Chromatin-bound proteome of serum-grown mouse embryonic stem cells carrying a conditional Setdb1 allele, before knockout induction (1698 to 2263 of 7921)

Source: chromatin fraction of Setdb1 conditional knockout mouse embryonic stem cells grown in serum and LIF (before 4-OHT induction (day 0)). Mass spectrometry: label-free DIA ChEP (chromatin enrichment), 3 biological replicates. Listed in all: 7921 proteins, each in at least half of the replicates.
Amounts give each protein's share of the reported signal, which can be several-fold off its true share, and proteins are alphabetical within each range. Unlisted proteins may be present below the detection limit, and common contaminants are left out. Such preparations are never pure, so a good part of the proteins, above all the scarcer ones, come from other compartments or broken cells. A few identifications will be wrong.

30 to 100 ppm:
Abhd2	annotated in: cell membrane and cytoplasmic vesicle
Abr
Actr8	annotated in: nucleus and chromosome
Adprh
Adsl
Als2
Ap2a1	annotated in: cell membrane and membrane
Ap2m1	annotated in: cell membrane and membrane
Arid1b
Arih1	annotated in: cytoplasm and nucleus
Asl
Atp5f1a	annotated in: mitochondrion and cell membrane
Atrip	annotated in: nucleus
Bacc1	annotated in: nucleus
Bag4	annotated in: cytoplasm
Bap1	annotated in: cytoplasm and nucleus
Bax	annotated in: mitochondrion and cytoplasm
Blvrb	annotated in: cytoplasm
Bola1	annotated in: mitochondrion
Bola2	annotated in: cytoplasm and nucleus
Bspry	annotated in: cytoplasm and membrane
Cabin1
Cad	annotated in: cytoplasm and nucleus
Calr	annotated in: endoplasmic reticulum and cytoplasm
Capza2
Carm1	annotated in: nucleus and cytoplasm
Casp3	annotated in: cytoplasm
Casz1
Cbr3	annotated in: cytoplasm
Ccna2	annotated in: nucleus and cytoplasm
Ccnl1	annotated in: nucleus and nucleoplasm
Ccnl2	annotated in: nucleus and nucleoplasm
Ccnt1	annotated in: nucleus
Cdc7	annotated in: nucleus
Cdk9	annotated in: nucleus and cytoplasm
Cdyl2	annotated in: nucleus
Cenpq	annotated in: nucleus and chromosome
Cep120	annotated in: cytoplasm and cytoskeleton
Cep152	annotated in: cytoplasm and cytoskeleton
Cep170	annotated in: cytoplasm and cytoskeleton
Cep55	annotated in: cytoplasm and cytoskeleton
Chd1l	annotated in: nucleus and chromosome
Chmp2a	annotated in: late endosome membrane and cytoplasm
Cirbp	annotated in: nucleus and nucleoplasm
Clic1	annotated in: nucleus and cytoplasm
Clic4	annotated in: cytoplasm and cytoskeleton
Clk2	annotated in: nucleus
Clp1	annotated in: nucleus
Cmpk1	annotated in: nucleus and cytoplasm
Cops5	annotated in: cytoplasm and cytosol
Cotl1	annotated in: cytoplasm and cytoskeleton
Cpne3	annotated in: nucleus and cytoplasm
Crip2
Crocc	annotated in: cytoplasm and cytoskeleton
Csnk2a2	annotated in: nucleus and cytoplasm
Ctdp1	annotated in: nucleus and cytoplasm
Ctnnb1	annotated in: cytoplasm and nucleus
Ctnnd1	annotated in: cell junction and adherens junction
Cxxc5	annotated in: nucleus and cytoplasm
Cyb5r3	annotated in: endoplasmic reticulum and mitochondrion
Czib
Dbr1	annotated in: nucleus
Ddx19a	annotated in: cytoplasm and nucleus
Dna2	annotated in: nucleus and mitochondrion
Dnttip1	annotated in: nucleus
Drg2	annotated in: nucleus and cytoplasm
Drosha	annotated in: nucleus and nucleolus
Eaf1	annotated in: nucleus and cajal body
Eif3l	annotated in: cytoplasm
Elac2	annotated in: mitochondrion and nucleus
Elob	annotated in: nucleus
Eloc	annotated in: nucleus
Emd	annotated in: nucleus
Ercc3	annotated in: nucleus
Exosc1	annotated in: nucleus and nucleolus
Exosc2	annotated in: cytoplasm and nucleus
Exosc6	annotated in: cytoplasm and nucleus
Fabp5	annotated in: cytoplasm and nucleus
Faf1	annotated in: nucleus
Farsa	annotated in: cytoplasm
Fblim1	annotated in: cell junction and focal adhesion
Fnbp4
Foxk2	annotated in: nucleus and cytoplasm
Fscn1	annotated in: cytoplasm and cytosol
Fto	annotated in: nucleus and cytoplasm
Gabpb1	annotated in: nucleus
Gatd1	annotated in: secreted and early endosome
Gfpt2
Git1	annotated in: cytoplasm and presynapse
Gm14399
Got1	annotated in: cytoplasm
Gpalpp1
Gpkow	annotated in: nucleus
Grm1	annotated in: cell membrane and postsynaptic cell membrane
Gstp1	annotated in: cytoplasm and mitochondrion
Gtf2ird1	annotated in: nucleus
Hdac2	annotated in: nucleus and cytoplasm
Hipk2	annotated in: nucleus and pml body
Hjurp
Hk2	annotated in: mitochondrion and cytoplasm
Hmgxb4
Hspa2	annotated in: cytoplasm and cytoskeleton
Hspbp1
Huwe1	annotated in: cytoplasm and nucleus
Idi1	annotated in: peroxisome
Ino80b	annotated in: nucleus and nucleolus
Ints4	annotated in: nucleus and cytoplasm
Ints7
Ints9	annotated in: nucleus and cytoplasm
Ipo4	annotated in: cytoplasm and nucleus
Irf2bp1	annotated in: nucleus
Jmjd6	annotated in: nucleus and nucleoplasm
Jup	annotated in: cell junction and adherens junction
Kars1	annotated in: cytoplasm and cytosol
Kdm4a	annotated in: nucleus
Kdm4b	annotated in: nucleus
Kdm5c	annotated in: nucleus
Kdm6b	annotated in: nucleus
Khdc4	annotated in: nucleus and cytoplasm
Kif18a	annotated in: cell projection and ruffle
Kif18b	annotated in: nucleus and cytoplasm
Kifbp	annotated in: cytoplasm and cytoskeleton
Kmt2a	annotated in: nucleus
Kmt5b	annotated in: nucleus and chromosome
Krt19
Lancl1	annotated in: cytoplasm and cell membrane
Lap3	annotated in: cytoplasm
Ldb1	annotated in: nucleus
Lemd3	annotated in: nucleus
Lonp1	annotated in: mitochondrion
Lrrc42
Lrrc45	annotated in: cytoplasm and cytoskeleton
Lsm3	annotated in: nucleus
Lsm7	annotated in: nucleus
Lsm8	annotated in: nucleus
Lta4h	annotated in: cytoplasm
Ltv1
Lypla2	annotated in: cytoplasm
Mark2	annotated in: cell membrane and lateral cell membrane
Mars1	annotated in: cytoplasm and cytosol
Mbd1	annotated in: nucleus and chromosome
Mbnl2	annotated in: nucleus and cytoplasm
Mcm10	annotated in: nucleus
Mdh1	annotated in: cytoplasm and cytosol
Med6	annotated in: nucleus
Mis18bp1	annotated in: nucleus and chromosome
Morc1	annotated in: nucleus
Mrfap1	annotated in: nucleus and cytoplasm
Mtcl1	annotated in: lateral cell membrane and apical cell membrane
Myl12a
Mynn	annotated in: nucleus
Myo6
Nampt	annotated in: nucleus and cytoplasm
Nbn	annotated in: nucleus and chromosome
Ncaph2	annotated in: nucleus
Nkapd1
Nktr	annotated in: cell membrane
Npat	annotated in: nucleus
Nploc4
Nr5a2	annotated in: nucleus and chromosome
Nrdc
Nsd2	annotated in: nucleus and chromosome
Nsfl1c	annotated in: nucleus and Golgi
Nsl1
Nsmce2
Nsmce4a
Nup188	annotated in: nucleus and nuclear pore complex
Nutf2	annotated in: cytoplasm and cytosol
Oard1	annotated in: nucleus and nucleoplasm
Otub1	annotated in: cytoplasm
Pabpc1	annotated in: cytoplasm and stress granule
Pak2	annotated in: cytoplasm and nucleus
Parg
Pced1b
Pcgf1	annotated in: nucleus
Pcgf2	annotated in: nucleus
Pcyt1a	annotated in: cytoplasm and cytosol
Pdcl3	annotated in: cytoplasm and perinuclear region
Pfdn6
Pfkl	annotated in: cytoplasm
Phax	annotated in: nucleus and nucleoplasm
Phf10
Phgdh
Pitpnb	annotated in: Golgi and endoplasmic reticulum
Pmm1	annotated in: cytoplasm
Pmm2	annotated in: cytoplasm
Pms1
Poc5	annotated in: cytoplasm and cytoskeleton
Polr1d
Polr3b	annotated in: nucleus and cytoplasm
Pop4	annotated in: nucleus and nucleolus
Pot1	annotated in: nucleus and chromosome
Ppp2cb	annotated in: cytoplasm and nucleus
Ppp2r5d
Prdm2
Prdx4	annotated in: cytoplasm and endoplasmic reticulum
Prkrip1	annotated in: nucleus and nucleolus
Prpf40b	annotated in: nucleus
Prr12	annotated in: nucleus and postsynaptic density
Psma4	annotated in: cytoplasm and nucleus
Psma5	annotated in: cytoplasm and nucleus
Psmc2	annotated in: cytoplasm
Psmc3ip	annotated in: nucleus
Psmc5	annotated in: cytoplasm and nucleus
Psmd1
Ptbp3
Ptms
Qars1	annotated in: cytoplasm and cytosol
Rab11b	annotated in: recycling endosome membrane and cytoplasmic vesicle
Rab23
Rab7a	annotated in: cytoplasmic vesicle and phagosome membrane
Rae1	annotated in: cytoplasm and nucleus
Rbfox2	annotated in: nucleus and cytoplasm
Rbm12b2
Rbm15b	annotated in: nucleus and nucleoplasm
Rbm4b	annotated in: nucleus and nucleolus
Reep4	annotated in: endoplasmic reticulum
Rev1	annotated in: nucleus
Rfx1	annotated in: nucleus
Rhoc	annotated in: cell membrane and cleavage furrow
Riok1	annotated in: cytoplasm and cytosol
Riox1	annotated in: nucleus and nucleolus
Rnf113a2
Rnf114	annotated in: cytoplasm and nucleus
Rnf220	annotated in: cytoplasm and nucleus
Rplp0	annotated in: nucleus and cytoplasm
Rpn1	annotated in: endoplasmic reticulum
Rprd1b	annotated in: nucleus
Rpusd2
Rsu1
Rtf2	annotated in: chromosome
S100a13	annotated in: cytoplasm and secreted
Saal1	annotated in: nucleus
Samhd1	annotated in: nucleus and chromosome
Scaf4	annotated in: nucleus
Sec13	annotated in: cytoplasmic vesicle and copii-coated vesicle membrane
Sec61a1	annotated in: endoplasmic reticulum
Selenoh
Serpinb6	annotated in: cytoplasm
Sgpl1	annotated in: endoplasmic reticulum
Shmt1	annotated in: cytoplasm
Sirt6	annotated in: nucleus and chromosome
Smad2	annotated in: cytoplasm and nucleus
Smarcal1	annotated in: nucleus
Sms
Snx12
Sp2	annotated in: nucleus
Sptan1	annotated in: cytoplasm and cytoskeleton
Spty2d1	annotated in: nucleus and nucleolus
Srpk1	annotated in: cytoplasm and nucleus
Srpra	annotated in: endoplasmic reticulum
Stat3	annotated in: cytoplasm and nucleus
Strap	annotated in: cytoplasm and nucleus
Stub1	annotated in: cytoplasm and nucleus
Sun2	annotated in: nucleus and endosome membrane
Swi5
Syf2	annotated in: nucleus
Tada2b
Taf1a	annotated in: nucleus and nucleolus
Taf1c	annotated in: nucleus and nucleolus
Taf4
Tatdn2
Tbl1x	annotated in: nucleus
Tbx3	annotated in: nucleus
Terf2ip	annotated in: nucleus and cytoplasm
Thoc7	annotated in: cytoplasm and nucleus
Tia1	annotated in: nucleus and cytoplasm
Tigar	annotated in: cytoplasm and nucleus
Tinf2
Tjp1	annotated in: cell membrane and cell junction
Tln1	annotated in: cell projection and ruffle membrane
Tmem214	annotated in: endoplasmic reticulum
Tnpo2
Tnpo3	annotated in: nucleus and cytoplasm
Toe1	annotated in: nucleus and nucleolus
Top3a	annotated in: mitochondrion
Tpm1
Trappc12	annotated in: endoplasmic reticulum and nucleus
Trim35	annotated in: cytoplasm and nucleus
Trim6	annotated in: cytoplasm
Trit1	annotated in: mitochondrion and cytoplasm
Ttc14
Tuba8	annotated in: cytoplasm and cytoskeleton
Twf2	annotated in: cytoplasm and cytoskeleton
Ube2k	annotated in: cytoplasm
Ubqln4	annotated in: nucleus and cytoplasm
Uhrf2	annotated in: nucleus and chromosome
Ung	annotated in: mitochondrion and nucleus
Vapb	annotated in: endoplasmic reticulum
Vcl	annotated in: cell membrane and cell junction
Vezf1
Vrk2	annotated in: cytoplasm and endoplasmic reticulum
Wac	annotated in: nucleus
Wdfy1	annotated in: early endosome
Wdr1	annotated in: cytoplasm and cytoskeleton
Wdr55	annotated in: nucleus and nucleolus
Xpo4	annotated in: cytoplasm and nucleus
Yars1
Yeats2	annotated in: nucleus
Yeats4	annotated in: nucleus
Zfp334
Zfp462
Zfp512b
Zfp566
Zfp617
Zfp760
Zfp820
Zfp948
Zfp970
Zfp998
Zmat4	annotated in: nucleus
Znf451	annotated in: nucleus and pml body
Znf568	annotated in: nucleus
Znf687	annotated in: cytoplasm and nucleus
Znf691	annotated in: nucleus
Znf830	annotated in: nucleus and chromosome
Zscan26	annotated in: nucleus
Zwint	annotated in: nucleus and chromosome

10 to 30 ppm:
4931428L18Rik
Aacs	annotated in: cytoplasm and cytosol
Abcf2
Acd	annotated in: nucleus and chromosome
Acot9	annotated in: mitochondrion
Acsl3	annotated in: mitochondrion and peroxisome
Adarb1	annotated in: nucleus and nucleolus
Aff4	annotated in: nucleus and chromosome
Agfg1	annotated in: nucleus and cytoplasmic vesicle
Ahnak
Aim2	annotated in: cytoplasm and inflammasome
Akap9
Akr1b10
Aldh2	annotated in: mitochondrion
Apmap	annotated in: membrane
Arhgap17	annotated in: membrane and cytoplasm
Ark2n
Armc6
Arnt	annotated in: nucleus
Aspscr1	annotated in: endomembrane system and endoplasmic reticulum
Atp6v1b2	annotated in: apical cell membrane and melanosome
Atr
Bag1	annotated in: nucleus and cytoplasm
Bcap29	annotated in: endoplasmic reticulum
Bicra	annotated in: nucleus
Bpnt1
Brf1	annotated in: nucleus
Brms1	annotated in: nucleus and cytoplasm
Casp8ap2	annotated in: cytoplasm and nucleus
Ccnh	annotated in: nucleus
Cdc16
Cdc23
Cenps	annotated in: nucleus and chromosome
Cep57	annotated in: nucleus and cytoplasm
Cetn2	annotated in: cytoplasm and cytoskeleton
Chd6	annotated in: nucleus and nucleoplasm
Chmp1a	annotated in: cytoplasm and endosome membrane
Ckap2	annotated in: cytoplasm and cytoskeleton
Clns1a
Crkl
Csde1	annotated in: cytoplasm and stress granule
Csnk1d	annotated in: cytoplasm and nucleus
Ctc1	annotated in: nucleus and chromosome
Dcaf8	annotated in: nucleus and cytoplasm
Dclre1c	annotated in: nucleus
Dctn1	annotated in: cytoplasm and cytoskeleton
Ddx20	annotated in: cytoplasm and nucleus
Ddx25	annotated in: cytoplasm and nucleus
Derpc	annotated in: nucleus
Dnajb1	annotated in: cytoplasm and nucleus
Dpcd
Dpysl5	annotated in: cytoplasm
Dsn1	annotated in: nucleus and chromosome
Dus1l	annotated in: cytoplasm and nucleus
Edc4
Eif2a
Eif3b	annotated in: cytoplasm and stress granule
Eif5b	annotated in: cytoplasm
Elp1	annotated in: cytoplasm and nucleus
Enah	annotated in: cytoplasm and cytoskeleton
Eno3	annotated in: cytoplasm
Ensa	annotated in: cytoplasm
Exosc3	annotated in: cytoplasm and nucleus
Exosc5	annotated in: nucleus and nucleolus
Exosc7	annotated in: nucleus and nucleolus
Fam117b
Fanca	annotated in: nucleus and cytoplasm
Fbxo28	annotated in: chromosome and centromere
Fh	annotated in: mitochondrion and cytoplasm
Firrm	annotated in: chromosome and centromere
Foxp1	annotated in: nucleus
G3bp1	annotated in: cytoplasm and cytosol
G3bp2	annotated in: cytoplasm and stress granule
Gars1	annotated in: cytoplasm and mitochondrion
Gclm
Gga2	annotated in: Golgi and endosome membrane
Glod4	annotated in: mitochondrion
Gltp	annotated in: cytoplasm
Gm10033
Gm14410
Gnb1
Gpi	annotated in: cytoplasm and secreted
Gps1
Gps2	annotated in: nucleus and mitochondrion
Grhpr
Gsr	annotated in: mitochondrion and cytoplasm
Gtf2h1
Herc4	annotated in: cytoplasm and cytosol
Hes1	annotated in: nucleus
Hip1	annotated in: cytoplasm and nucleus
Hmbs	annotated in: cytoplasm and cytosol
Hsd17b12	annotated in: endoplasmic reticulum
Htatsf1	annotated in: nucleus and chromosome
Ice2	annotated in: nucleus
Igf2bp3	annotated in: nucleus and cytoplasm
Ikzf5	annotated in: nucleus
Impa2	annotated in: cytoplasm
Ing2	annotated in: nucleus
Ino80	annotated in: cytoplasm and nucleus
Ints10
Ints12	annotated in: nucleus
Ints2	annotated in: nucleus and cytoplasm
Kat8	annotated in: nucleus and chromosome
Kdm6a	annotated in: nucleus
Kif11	annotated in: cytoplasm and cytoskeleton
Klf12	annotated in: nucleus
Kmt5c	annotated in: nucleus and chromosome
Lactb2	annotated in: mitochondrion
Lcor
Lrpprc	annotated in: mitochondrion and nucleus
Macf1
Mafg	annotated in: nucleus
Map2k1	annotated in: cytoplasm and cytoskeleton
Mapk3	annotated in: cytoplasm and nucleus
Mau2
Metap1	annotated in: cytoplasm
Mideas
Mllt1
Mmaa	annotated in: mitochondrion and cytoplasm
Mpg	annotated in: cytoplasm and mitochondrion
Mtbp
Mtdh	annotated in: endoplasmic reticulum and nucleus
Mtnap1	annotated in: mitochondrion
Mtpn	annotated in: cytoplasm and nucleus
Naa50	annotated in: cytoplasm and nucleus
Nans	annotated in: cytoplasm
Ncapg2	annotated in: nucleus
Ncoa6
Neil2	annotated in: nucleus
Neil3	annotated in: nucleus and chromosome
Net1	annotated in: cytoplasm and nucleus
Nherf1	annotated in: cytoplasm and apical cell membrane
Nsmce1
Nthl1	annotated in: nucleus and mitochondrion
Ogfod1	annotated in: cytoplasm and nucleus
Pald1
Papolg	annotated in: nucleus
Parp14	annotated in: nucleus and cytoplasm
Pbk
Pc	annotated in: mitochondrion
Pcnt	annotated in: cytoplasm and cytoskeleton
Pdcd4	annotated in: nucleus and cytoplasm
Pdcd5
Pdlim1	annotated in: cytoplasm and cytoskeleton
Peg3	annotated in: nucleus and cytoplasm
Pfkfb3
Pfkp	annotated in: cytoplasm
Phf8	annotated in: nucleus and nucleolus
Pmvk	annotated in: cytoplasm and cytosol
Poc1a	annotated in: cytoplasm and cytoskeleton
Polb	annotated in: nucleus and cytoplasm
Pole2	annotated in: nucleus
Polr1h	annotated in: nucleus and nucleolus
Polr2i	annotated in: nucleus and nucleolus
Polr3e	annotated in: nucleus
Ppme1
Ppp2r2a
Prdm15	annotated in: nucleus
Prkdc	annotated in: nucleus and nucleolus
Prmt6	annotated in: nucleus
Prrc2a	annotated in: cytoplasm and nucleus
Psmd6
Psme1
Pstk
Pycr2	annotated in: cytoplasm and mitochondrion
Rab10	annotated in: cytoplasmic vesicle membrane and Golgi
Rad54l2
Rasal2
Rcor1	annotated in: nucleus
Rdh11	annotated in: endoplasmic reticulum
Recql4	annotated in: cytoplasm and nucleus
Rfx2	annotated in: nucleus and cytoplasm
Rlf
Rock1	annotated in: cytoplasm and cytoskeleton
Rpa3	annotated in: nucleus
Rpl10	annotated in: cytoplasm
Rpl39	annotated in: cytoplasm
Rpp40	annotated in: nucleus and nucleolus
Rprd1a	annotated in: nucleus
Rreb1	annotated in: nucleus
Rsbn1	annotated in: nucleus
RtcA	annotated in: nucleus and nucleoplasm
Rxrb	annotated in: nucleus and cytoplasm
S100a11	annotated in: cytoplasm and nucleus
S100a6	annotated in: nucleus and cytoplasm
S100pbp	annotated in: nucleus
Sacm1l	annotated in: endoplasmic reticulum and Golgi
Samd1	annotated in: nucleus and chromosome
Sars1
Sbno2
Scfd1	annotated in: cytoplasm and endoplasmic reticulum
Scly	annotated in: cytoplasm and cytosol
Scrib	annotated in: cell membrane and cell junction
Senp7	annotated in: cytoplasm
Septin2	annotated in: cytoplasm and cytoskeleton
Setx	annotated in: nucleus and nucleoplasm
Sgo1	annotated in: nucleus and chromosome
Sin3b	annotated in: nucleus
Skic3	annotated in: cytoplasm and nucleus
Slc25a4	annotated in: mitochondrion and membrane
Sp1	annotated in: nucleus and cytoplasm
Sp3	annotated in: nucleus and pml body
Stag3	annotated in: nucleus and chromosome
Stk24	annotated in: cytoplasm and nucleus
Stmn2	annotated in: cytoplasm and perinuclear region
Stn1	annotated in: nucleus and chromosome
Surf2
Taf1d	annotated in: nucleus
Taf2
Tbp	annotated in: nucleus
Tdp2	annotated in: nucleus and pml body
Thap12
Thoc6	annotated in: nucleus
Tkfc
Tle4	annotated in: nucleus
Tlk1	annotated in: nucleus
Tmem201	annotated in: nucleus
Tonsl	annotated in: nucleus and chromosome
Topors	annotated in: nucleus and pml body
Trim71	annotated in: cytoplasm and p-body
Trmt112	annotated in: nucleus and nucleoplasm
Ttc4	annotated in: nucleus and nucleoplasm
Tufm	annotated in: mitochondrion
Txnl4a	annotated in: nucleus
Ube2t	annotated in: nucleus
Ube4b
Ubn2
Uchl3
Uimc1	annotated in: nucleus
Use1	annotated in: endoplasmic reticulum
Uso1	annotated in: cytoplasm and cytosol
Vars1
Vps36	annotated in: cytoplasm and endosome
Vrk3	annotated in: nucleus and cytoplasm
Ybx1	annotated in: cytoplasm and nucleus
Yju2	annotated in: nucleus
Zbed6	annotated in: nucleus and nucleolus
Zbtb11	annotated in: nucleus and nucleolus
Zbtb38
Zfp280d
Zfp37	annotated in: nucleus
Zfp930
Zfp981
Zmym5	annotated in: nucleus
Znf143	annotated in: nucleus
Znf423	annotated in: nucleus
Znf428
Zranb3	annotated in: nucleus and chromosome